## Sus scrofa ENPP2 (Ectonucleotide pyrophosphatase/phosphodiesterase 2) [A0A287B762]

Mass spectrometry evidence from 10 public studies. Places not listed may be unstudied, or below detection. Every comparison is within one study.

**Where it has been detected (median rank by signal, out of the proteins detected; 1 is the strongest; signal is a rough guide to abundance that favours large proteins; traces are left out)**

  cerebrospinal fluid | rank 44 of 740 (1 study)
  pituitary gland | rank 610 of 6400 (1 study)
  blood plasma | rank 260 of 1000 (1 study)
  granulosa cells | rank 460 of 3100 (1 study)
  pancreas | rank 3300 of 6500 (2 studies, 3100 to 3600)
  anterior pituitary cells | rank 4300 of 6400 (1 study)
  pancreatic ductal organoids | rank 5000 of 8300 (1 study)

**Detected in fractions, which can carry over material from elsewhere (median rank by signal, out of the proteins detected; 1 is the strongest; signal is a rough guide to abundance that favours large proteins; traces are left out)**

  blood plasma, depleted of abundant proteins | rank 250 of 1100 (1 study)
  seminal plasma, extracellular vesicles | rank 290 of 1200 (1 study)